## UTP15 – U3 small nucleolar RNA-associated protein 15, Saccharomyces cerevisiae

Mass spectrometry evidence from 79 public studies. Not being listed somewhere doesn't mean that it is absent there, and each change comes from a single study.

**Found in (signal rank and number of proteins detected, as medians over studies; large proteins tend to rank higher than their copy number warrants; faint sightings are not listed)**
* cultured cells: rank 1300 of 3300 (68 studies, middle half 1000 to 1600)

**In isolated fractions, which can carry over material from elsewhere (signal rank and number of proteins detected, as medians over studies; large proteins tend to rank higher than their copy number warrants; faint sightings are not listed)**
* cultured cells, pellet fraction (high molecular weight complexes): rank 110 of 830 (1 study)
* cultured cells, chromatin: rank 350 of 4300 (2 studies, 240 to 460)
* cultured cells, 24,000 g pellet: rank 320 of 3400 (1 study)
* cultured cells, 78,000 g pellet: rank 330 of 2800 (1 study)
* cultured cells, crude membranes: rank 380 of 3500 (1 study)
* cultured cells, 12,000 g pellet: rank 400 of 3600 (1 study)
* cultured cells, ribosomes: rank 320 of 1900 (1 study)
* cultured cells, 6,000 g pellet: rank 640 of 4000 (1 study)
* cultured cells, nucleus: rank 650 of 3400 (2 studies, 330 to 980)
* cultured cells, mitochondria: rank 670 of 3000 (1 study)
* cultured cells, carbonate-washed membranes: rank 660 of 2900 (1 study)
* cultured cells, insoluble fraction: rank 680 of 3000 (2 studies, 640 to 720)
* cultured cells, 1,000 g pellet: rank 880 of 3900 (1 study)
* cultured cells, 3,000 g pellet: rank 1100 of 3900 (1 study)

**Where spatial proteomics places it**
* nucleus: yeast cells

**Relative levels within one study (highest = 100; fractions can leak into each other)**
* fractions of cultured cells: 24,000 g pellet 100, 12,000 g pellet 83, 78,000 g pellet 78, 6,000 g pellet 60, down to cytosol 9

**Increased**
* Saccharomyces cerevisiae cells; 2 h recovery vs YPE growth, wild type: 1.9-fold (n=3)

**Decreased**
* wild-type Saccharomyces cerevisiae cells grown in SCD medium; tunicamycin (4 h) vs untreated: 2-fold (n=4)
* wild-type Saccharomyces cerevisiae cells grown in SCD medium; tunicamycin (4 h) vs untreated, in rpn4 deletion cells: 1.6-fold (n=4)
* Saccharomyces cerevisiae chemostat cultures at dilution rate 0.2 per hour; nitrogen limitation (C/N 30) vs carbon limitation: 1.4-fold (n=2)
* Saccharomyces cerevisiae chemostat cultures at dilution rate 0.2 per hour; nitrogen limitation (C/N 50) vs carbon limitation: 1.6-fold (n=2)
* BY4741 yeast cells; NatB catalytic subunit (naa20) knockout vs wild type, both in synthetic complete medium at 30 °C: 1.9-fold (n=4)
* Saccharomyces cerevisiae cells in culture, treated with bortezomib; heat stress 37 °C for 30 min vs 25 °C, both with bortezomib: 1.7-fold (n=3)
* Saccharomyces cerevisiae cells grown in synthetic complete glucose medium; ups1Δ vs wild type: 1.6-fold (n=4)
* chromatin fraction of alpha-factor G1-arrested Saccharomyces cerevisiae cells; Zeocin vs untreated, in wild-type cells: 2.3-fold (n=3)
* Saccharomyces cerevisiae cells; 42 °C for 60 min vs 25 °C, Hsf1-depleted Msn2/4-deleted cells: 1.8-fold (n=3)
* Saccharomyces cerevisiae cells; Hsf1 depletion with Msn2/Msn4 deletion vs wild type, at 42 °C for 60 min: 1.9-fold (n=3)
* Saccharomyces cerevisiae anchor-away strain cells; 42 °C for 30 min vs 25 °C, Hsf1-depleted Msn2/4-deleted cells: 1.8-fold (n=3)
* clarified lysate of Saccharomyces cerevisiae BY4742 cells from log-phase culture; desiccated and rehydrated soluble fraction vs total lysate: 2.1-fold (n=3)
* whole-cell homogenate of Saccharomyces cerevisiae (strain SSY122) cells grown in SCD medium; 2 ug/ml tunicamycin (3 h) vs untreated: 1.6-fold (n=3)
* Saccharomyces cerevisiae cells; ethanol vs glucose as carbon source, wild type: 1.6-fold (n=4)

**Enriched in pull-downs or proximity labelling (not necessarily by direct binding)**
* anti-GFP pull-downs from rapamycin-treated Saccharomyces cerevisiae cells; eGFP-Atg8 pull-down (wild-type Ede1) vs untagged control: 6.2-fold (n=4)
* anti-GFP pull-downs from rapamycin-treated Saccharomyces cerevisiae cells; eGFP-Atg8 pull-down (Ede1 AIM mutant) vs untagged control: 12-fold (n=4)
* cobalt-affinity pull-downs from UV-irradiated Saccharomyces cerevisiae W303 cells; His-Hsc82 pull-down vs untagged strain pull-down: 2.7-fold (n=3)
* GFP-trap pull-downs from Saccharomyces cerevisiae W303 cells; Mcm4-GFP pull-down vs untagged control, both untreated: 2.7-fold (n=4)
* anti-GFP pull-downs from Saccharomyces cerevisiae cells expressing GFP, induced with galactose for 5 h; GFP-Mrp17 pull-down vs GFP alone: 2.7-fold (n=4)
* GFP-Trap pull-downs from baker's yeast cells; Pwp2-GFP pull-down vs GFP alone, both with empty vector: quantified only in Pwp2 ev (n=4)
* GFP-Trap pull-downs from baker's yeast cells; Pwp2-GFP pull-down vs GFP alone, both with b2-DHFR clogger induced: quantified only in Pwp2 clogger (n=4)
* GFP-Trap pull-downs from baker's yeast cells; Utp18-GFP pull-down vs GFP alone, both with empty vector: quantified only in Utp18 ev (n=4)
* GFP-Trap pull-downs from baker's yeast cells; Utp18-GFP pull-down vs GFP alone, both with b2-DHFR clogger induced: quantified only in Utp18 clogger (n=4)

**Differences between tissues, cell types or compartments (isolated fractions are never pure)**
* high-speed sedimentation fractions of cross-linked lysate of Saccharomyces cerevisiae cells expressing Myc-tagged Tpk3; pellet vs supernatant fraction, unstressed: 23-fold higher (n=3)
* Saccharomyces cerevisiae cells expressing Rtn1 bait grown in SCD complete medium; Rtn1-isolated ER membranes vs whole cell lysate: 1.7-fold lower (n=3)

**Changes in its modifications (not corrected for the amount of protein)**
* S347 phosphorylation (Q04305): Saccharomyces cerevisiae wild-type cells grown in synthetic dextrose complete medium; nitrogen starvation vs exponential growth, wild type: 1.5-fold lower (n=6)
* T21 phosphorylation (Q04305): Saccharomyces cerevisiae cells grown in synthetic dextrose complete medium; rapamycin for 1 h vs untreated, in npr1 deletion cells: 2-fold lower (n=3)